## Sus scrofa Asparaginyl-tRNA synthetase (NARS) [A0A287A133]

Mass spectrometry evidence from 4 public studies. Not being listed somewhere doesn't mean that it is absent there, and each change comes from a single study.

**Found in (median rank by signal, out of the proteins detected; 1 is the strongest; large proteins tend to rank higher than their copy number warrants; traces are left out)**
• peripheral blood mononuclear cells; #390 of 2800 (1 study)
• granulosa cells; #630 of 4300 (1 study)
• ileum; #730 of 3300 (1 study)
• jejunum; #790 of 3500 (1 study)
• stomach fundus; #720 of 2400 (1 study)
• duodenum; #990 of 3500 (1 study)
• distal colon; #1000 of 3200 (1 study)
• cecum; #1100 of 3500 (1 study)
• left atrium; #1400 of 5200 (1 study)
• left ventricle; #1400 of 5000 (1 study)
• proximal colon; #1200 of 3500 (1 study)
• right atrium; #1500 of 5200 (1 study)
• right ventricle; #1500 of 5000 (1 study)
• stomach pylorus; #1600 of 3000 (1 study)